**LOC100798414 – Uncharacterized protein in Glycine max [A0A0R0J154]**

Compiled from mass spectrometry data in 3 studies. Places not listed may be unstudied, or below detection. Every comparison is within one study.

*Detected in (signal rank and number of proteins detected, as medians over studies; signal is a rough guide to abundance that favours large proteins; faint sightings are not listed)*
- root: rank 540 of 5500 (1 study)
- leaf: rank 1400 of 7200 (1 study)
- miso (microbial community with Glycine max): rank 760 of 1200 (1 study)
- tofu: rank 920 of 1300 (1 study)